== Felis catus AOC3, Amine oxidase [A0A337SWK3] ==

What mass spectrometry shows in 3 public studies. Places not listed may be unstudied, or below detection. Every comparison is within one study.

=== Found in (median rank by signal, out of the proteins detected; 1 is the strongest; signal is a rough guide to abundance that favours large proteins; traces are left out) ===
- adipose tissue — #2 of 350 (1 study)
- connective tissue — #120 of 1800 (1 study)
- blood serum — #130 of 860 (2 studies, 100 to 160)
- skeletal muscle — #1000 of 2100 (1 study)